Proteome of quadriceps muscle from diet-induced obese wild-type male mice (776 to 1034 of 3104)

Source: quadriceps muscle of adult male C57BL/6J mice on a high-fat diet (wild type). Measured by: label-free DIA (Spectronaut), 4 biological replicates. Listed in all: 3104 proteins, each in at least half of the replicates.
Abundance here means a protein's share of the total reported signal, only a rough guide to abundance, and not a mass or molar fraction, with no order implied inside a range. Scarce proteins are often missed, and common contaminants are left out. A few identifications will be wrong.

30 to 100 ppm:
Abhd12 (Lysophosphatidylserine lipase ABHD12)
Acacb (Acetyl-CoA carboxylase 2)
Acot1 (Acyl-coenzyme A thioesterase 1)
Acot9 (Acyl-coenzyme A thioesterase 9, mitochondrial)
Actr2 (Actin-related protein 2)
Add3 (Gamma-adducin)
Adh1 (Alcohol dehydrogenase 1)
Adsl (Adenylosuccinate lyase)
Ak2 (Adenylate kinase 2, mitochondrial)
Amt (Aminomethyltransferase, mitochondrial)
Anxa7 (Annexin A7)
Ap2a1 (AP-2 complex subunit alpha-1)
Apeh (Acylamino-acid-releasing enzyme)
Apoo (MICOS complex subunit Mic26)
Aprt (Adenine phosphoribosyltransferase)
Arf3 (ADP-ribosylation factor 3)
Arih1 (E3 ubiquitin-protein ligase ARIH1)
Aspn (Asporin)
Atpif1 (Isoform of O35143, ATP synthase F1 subunit epsilon)
Auh (Methylglutaconyl-CoA hydratase, mitochondrial)
Babam1 (BRISC and BRCA1-A complex member 1)
Bckdha (Isoform of P50136, 2-oxoisovalerate dehydrogenase subunit alpha)
Bckdhb (2-oxoisovalerate dehydrogenase subunit beta, mitochondrial)
Bsg (Basigin)
Cab39 (Calcium-binding protein 39)
Cacna1s (Voltage-dependent L-type calcium channel subunit alpha-1S)
Camk2d (Calcium/calmodulin-dependent protein kinase type II subunit delta)
Capn1 (Calpain-1 catalytic subunit)
Cat (Catalase)
Cavin2 (Caveolae-associated protein 2)
Cbr4 (3-oxoacyl-[acyl-carrier-protein] reductase)
Cdc123 (Translation initiation factor eIF2 assembly protein)
Cdh13 (Cadherin-13)
Ces1c (Carboxylesterase 1C)
Cfl1 (Cofilin-1)
Cilp2 (Cartilage intermediate layer protein 2)
Cisd2 (CDGSH iron-sulfur domain-containing protein 2)
Cmpk1 (UMP-CMP kinase)
Cntn4 (Contactin-4)
Col6a6 (Collagen alpha-6(VI) chain)
Cope (Coatomer subunit epsilon)
Cops2 (COP9 signalosome complex subunit 2)
Cops3 (COP9 signalosome complex subunit 3)
Cox7a1 (Cytochrome c oxidase subunit 7A1, mitochondrial)
Cpe (Carboxypeptidase E)
Crkl (Crk-like protein)
Ctcf (Transcriptional repressor CTCF)
Ctsl (Procathepsin L)
Dctn1 (Dynactin subunit 1)
Dctn2 (Dynactin subunit 2)
Ddah1 (N(G),N(G)-dimethylarginine dimethylaminohydrolase 1)
Ddx3y (ATP-dependent RNA helicase DDX3Y)
Dhrs7c (Dehydrogenase/reductase SDR family member 7C)
Dmac2l (ATP synthase subunit s, mitochondrial)
Dnajb2 (DnaJ homolog subfamily B member 2)
Dnajc19 (Mitochondrial import inner membrane translocase subunit TIM14)
Ei24 (Etoposide-induced protein 2.4)
Eif3h (Eukaryotic translation initiation factor 3 subunit H)
Eif3i (Eukaryotic translation initiation factor 3 subunit I)
Eml2 (Echinoderm microtubule-associated protein-like 2)
Fahd2a (Oxaloacetate tautomerase Fahd2a, mitochondrial)
Fam162a (Protein FAM162A)
Fech (Ferrochelatase, mitochondrial)
Fga (Fibrinogen alpha chain)
Fgb (Fibrinogen beta chain)
Fitm1 (Fat storage-inducing transmembrane protein 1)
Fkbp2 (Peptidyl-prolyl cis-trans isomerase FKBP2)
Flna (Filamin-A)
Fnta (Protein farnesyltransferase/geranylgeranyltransferase type-1 subunit alpha)
Fundc2 (FUN14 domain-containing protein 2)
Fxn (Frataxin, mitochondrial)
Glod4 (Glyoxalase domain-containing protein 4)
Gmps (GMP synthase [glutamine-hydrolyzing])
Gna11 (Guanine nucleotide-binding protein subunit alpha-11)
Gsr (Glutathione reductase, mitochondrial)
Gsta4 (Glutathione S-transferase A4)
Gstk1 (Glutathione S-transferase kappa 1)
Hagh (Isoform of Q99KB8, Hydroxyacylglutathione hydrolase, mitochondrial)
Hddc2 (5'-deoxynucleotidase HDDC2)
Hdhd3 (Haloacid dehalogenase-like hydrolase domain-containing protein 3)
Hint3 (Adenosine 5'-monophosphoramidase HINT3)
Hnrnpl (Isoform of Q8R081, Heterogeneous nuclear ribonucleoprotein L)
Homer1 (Homer protein homolog 1)
Hspa4 (Isoform of Q61316, Heat shock 70 kDa protein 4)
Hspb7 (Heat shock protein beta-7)
Idh1 (Isocitrate dehydrogenase [NADP] cytoplasmic)
Impa1 (Inositol monophosphatase 1)
Inpp4a (Isoform of Q9EPW0, Phosphatidylinositol-3,4-bisphosphate 4-phosphatase)
Ipo5 (Importin-5)
Isoc1 (Isochorismatase domain-containing protein 1)
Khk (Isoform of P97328, Ketohexokinase)
Kpna3 (Importin subunit alpha-4)
Ktn1 (Isoform of Q61595, Rib_recp_KP_reg domain-containing protein)
Lactb (Serine beta-lactamase-like protein LACTB, mitochondrial)
Limd1 (LIM domain-containing protein 1)
Lin7a (Protein lin-7 homolog A)
Lrpprc (Leucine-rich PPR motif-containing protein, mitochondrial)
Lsm14a (Protein LSM14 homolog A)
Lypla2 (Acyl-protein thioesterase 2)
Map1b (Microtubule-associated protein 1B)
Mapk1 (Mitogen-activated protein kinase 1)
Mbnl1 (Muscleblind-like protein 1)
Mccc1 (Methylcrotonoyl-CoA carboxylase subunit alpha, mitochondrial)
Mccc2 (Methylcrotonoyl-CoA carboxylase beta chain, mitochondrial)
Mcu (Calcium uniporter protein, mitochondrial)
Metap1 (Methionine aminopeptidase 1)
Mettl26 (Methyltransferase-like 26)
Mgst1 (Microsomal glutathione S-transferase 1)
Mlip (Muscular LMNA-interacting protein)
Mlycd (Malonyl-CoA decarboxylase, mitochondrial)
Mmab (Corrinoid adenosyltransferase MMAB)
Mpc2 (Mitochondrial pyruvate carrier 2)
Mrpl37 (Large ribosomal subunit protein mL37)
Mrpl46 (Large ribosomal subunit protein mL46)
Msi2 (RNA-binding protein Musashi homolog 2)
Mtch2 (Mitochondrial carrier homolog 2)
Myh11 (Isoform of O08638, Myosin-11)
Myh9 (Myosin-9)
Mylk2 (Myosin light chain kinase 2, skeletal/cardiac muscle)
Mypn (Myopalladin)
Nae1 (NEDD8-activating enzyme E1 regulatory subunit)
Nap1l4 (Nucleosome assembly protein 1-like 4)
Ndufa3 (NADH dehydrogenase [ubiquinone] 1 alpha subcomplex subunit 3)
Ndufb9 (NADH dehydrogenase [ubiquinone] 1 beta subcomplex subunit 9)
Nexn (Isoform of Q7TPW1, Ig-like domain-containing protein)
Npepps (Puromycin-sensitive aminopeptidase)
Nrap (Nebulin-related-anchoring protein)
Nt5c3a (Cytosolic 5'-nucleotidase 3A)
Obscn (Obscurin)
Ogt (UDP-N-acetylglucosamine--peptide N-acetylglucosaminyltransferase 110 kDa subunit)
Oxnad1 (Oxidoreductase NAD-binding domain-containing protein 1)
Pa2g4 (Proliferation-associated protein 2G4)
Pabpc4 (Isoform of Q6PHQ9, Polyadenylate-binding protein)
Parva (Alpha-parvin)
Pcbp2 (Poly(rC)-binding protein 2)
Pcx (Isoform of Q05920, Pyruvate carboxylase)
Pdcd6ip (Programmed cell death 6-interacting protein)
Pdk4 ([Pyruvate dehydrogenase (acetyl-transferring)] kinase isozyme 4, mitochondrial)
Pepd (Xaa-Pro dipeptidase)
Pfn1 (Profilin-1)
Phf5a (PHD finger-like domain-containing protein 5A)
Pip4k2a (Phosphatidylinositol 5-phosphate 4-kinase type-2 alpha)
Pon3 (Serum paraoxonase/lactonase 3)
Por (NADPH--cytochrome P450 reductase)
Ppa2 (Inorganic pyrophosphatase 2, mitochondrial)
Ppip5k2 (Inositol hexakisphosphate and diphosphoinositol-pentakisphosphate kinase 2)
Ppp1r2 (Protein phosphatase inhibitor 2)
Ppp2r5a (Serine/threonine-protein phosphatase 2A 56 kDa regulatory subunit alpha isoform)
Ppp2r5c (Serine/threonine-protein phosphatase 2A 56 kDa regulatory subunit gamma isoform)
Prkab2 (5'-AMP-activated protein kinase subunit beta-2)
Prkar2a (Isoform of P12367, Protein kinase, cAMP dependent regulatory, type II alpha)
Prph (Peripherin)
Prr33 (Isoform of Q8C494, Proline-rich protein 33)
Psma2 (Proteasome subunit alpha type-2)
Psma5 (Proteasome subunit alpha type-5)
Psma6 (Proteasome subunit alpha type-6)
Psmb1 (Proteasome subunit beta type-1)
Psmb6 (Proteasome subunit beta type-6)
Psmd11 (26S proteasome non-ATPase regulatory subunit 11)
Psmd13 (26S proteasome non-ATPase regulatory subunit 13)
Psmd6 (26S proteasome non-ATPase regulatory subunit 6)
Psmd8 (26S proteasome non-ATPase regulatory subunit 8)
Psmd9 (26S proteasome non-ATPase regulatory subunit 9)
Ptges3 (Prostaglandin E synthase 3)
Pura (Transcriptional activator protein Pur-alpha)
Rab18 (Ras-related protein Rab-18)
Rab6a (Ras-related protein Rab-6A)
Rbbp9 (Serine hydrolase RBBP9)
Rbfox3 (RNA binding protein fox-1 homolog 3)
Reep1 (Isoform of Q8BGH4, Receptor expression-enhancing protein)
Rpl10 (Large ribosomal subunit protein uL16)
Rpl11 (Large ribosomal subunit protein uL5)
Rpl18a (Large ribosomal subunit protein eL20)
Rpl21 (Large ribosomal subunit protein eL21)
Rpl22 (Large ribosomal subunit protein eL22)
Rpl24 (Large ribosomal subunit protein eL24)
Rpl29 (Large ribosomal subunit protein eL29)
Rpl31 (Large ribosomal subunit protein eL31)
Rpl32 (Large ribosomal subunit protein eL32)
Rpl35a (Large ribosomal subunit protein eL33)
Rpl6 (Large ribosomal subunit protein eL6)
Rpl9 (Large ribosomal subunit protein uL6)
Rplp2 (Large ribosomal subunit protein P2)
Rps15 (Small ribosomal subunit protein uS19)
Rpsa (Small ribosomal subunit protein uS2)
Rundc1 (RUN domain-containing protein 1)
Ruvbl2 (RuvB-like 2)
Ryr2 (Ryanodine receptor 2)
Sacm1l (Phosphatidylinositol-3-phosphatase SAC1)
Sccpdh (Saccharopine dehydrogenase-like oxidoreductase)
Selenbp2 (Selenium-binding protein 2)
Serbp1 (SERPINE1 mRNA-binding protein 1)
Serpinh1 (Serpin H1)
Sgcb (Beta-sarcoglycan)
Sgcg (Gamma-sarcoglycan)
Sirt5 (NAD-dependent protein deacylase sirtuin-5, mitochondrial)
Slc25a13 (Electrogenic aspartate/glutamate antiporter SLC25A13, mitochondrial)
Smpd3 (Sphingomyelin phosphodiesterase 3)
Snd1 (Staphylococcal nuclease domain-containing protein 1)
Snu13 (NHP2-like protein 1)
Snx12 (Isoform of O70493, PX domain-containing protein)
Srcin1 (Isoform of Q9QWI6, AIP3 domain-containing protein)
Stat5a (Signal transducer and activator of transcription 5A)
Stbd1 (Starch-binding domain-containing protein 1)
Stip1 (Stress-induced-phosphoprotein 1)
Strn4 (Striatin-4)
Suclg2 (Succinate--CoA ligase [GDP-forming] subunit beta, mitochondrial)
Suox (Sulfite oxidase, mitochondrial)
Surf4 (Surfeit locus protein 4)
Svs4 (Seminal vesicle secretory protein 4)
Tagln (Transgelin)
Taldo1 (Transaldolase)
Tars3 (Threonine--tRNA ligase 2, cytoplasmic)
Thnsl1 (Threonine synthase-like 1)
Thop1 (Isoform of Q8C1A5, Thimet oligopeptidase)
Thy1 (Thy-1 membrane glycoprotein)
Timm10 (Mitochondrial import inner membrane translocase subunit Tim10)
Tiprl (TIP41-like protein)
Tkt (Transketolase)
Tomm70 (Mitochondrial import receptor subunit TOM70)
Tor1b (Torsin-1B)
Tpd52l1 (Isoform of O54818, Tpd52l1 protein)
Tspan8 (Tetraspanin-8)
Txlnb (Beta-taxilin)
Txnrd1 (Thioredoxin reductase 1, cytoplasmic)
Txnrd2 (Isoform of Q9JLT4, Thioredoxin-disulfide reductase)
Uba1 (Ubiquitin-like modifier-activating enzyme 1)
Ube2g2 (Ubiquitin-conjugating enzyme E2 G2)
Usp9x (Isoform of P70398, Ubiquitinyl hydrolase 1)
Vapb (Vesicle-associated membrane protein-associated protein B)
Vps25 (Vacuolar protein-sorting-associated protein 25)
Ywhaz (14-3-3 protein zeta/delta)
Zfp444 (Isoform of Q3TDV8, SCAN box domain-containing protein)

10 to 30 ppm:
Bcap31 (B-cell receptor-associated protein 31)
Bcat2 (Branched-chain-amino-acid aminotransferase, mitochondrial)
C1qbp (Isoform of O35658, Complement component 1 Q subcomponent-binding protein, mitochondrial)
Cndp2 (Cytosolic non-specific dipeptidase)
Cps1 (Carbamoyl-phosphate synthase [ammonia], mitochondrial)
Eci2 (Enoyl-CoA delta isomerase 2)
Ehd1 (EH domain-containing protein 1)
Eif3e (Eukaryotic translation initiation factor 3 subunit E)
Enoph1 (Enolase-phosphatase E1)
Eprs1 (Bifunctional glutamate/proline--tRNA ligase)
Fn3k (Fructosamine-3-kinase)
Gfm1 (Elongation factor G, mitochondrial)
Gspt2 (Eukaryotic peptide chain release factor GTP-binding subunit ERF3B)
Kcnq2 (Potassium voltage-gated channel subfamily KQT member 2)
Lama2 (Laminin subunit alpha-2)
Mtnd4 (NADH-ubiquinone oxidoreductase chain 4)
Pdp1 ([Pyruvate dehydrogenase [acetyl-transferring]]-phosphatase 1, mitochondrial)
Prpf19 (Pre-mRNA-processing factor 19)
Rab14 (Ras-related protein Rab-14)
Rab7a (Ras-related protein Rab-7a)
Rpl37a (Large ribosomal subunit protein eL43)
Sorbs2 (Sorbin and SH3 domain-containing protein 2)
Tars1 (Threonine--tRNA ligase 1, cytoplasmic)
Tmem9b (Transmembrane protein 9B)
Tns1 (Isoform of E9Q0S6, Tensin 1)
Uggt1 (UDP-glucose:glycoprotein glucosyltransferase 1)